== GLA (Alpha-galactosidase) in Chlorocebus sabaeus [A0A0D9RBV8] ==

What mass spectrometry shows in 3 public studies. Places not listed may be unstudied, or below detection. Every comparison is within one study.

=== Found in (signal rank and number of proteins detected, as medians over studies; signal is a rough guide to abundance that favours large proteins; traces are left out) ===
- Vero E6 cells (Chlorocebus sabaeus with Severe acute respiratory syndrome coronavirus 2); #3400 of 5300 (2 studies, 2600 to 4200)
- Vero E6 cells; #3900 of 6100 (1 study)
- COS-7 cells; #4400 of 7900 (1 study)